== Uncharacterized protein (COA7), Gallus gallus ==

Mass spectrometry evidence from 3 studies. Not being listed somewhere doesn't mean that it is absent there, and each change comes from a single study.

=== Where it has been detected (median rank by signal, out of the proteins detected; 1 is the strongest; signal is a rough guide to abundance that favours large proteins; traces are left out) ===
  chondrogenic micromass culture: no. 2600 of 5900 (1 study)
  liver: no. 2500 of 5300 (1 study)
  DT40 cells: no. 4100 of 6100 (1 study)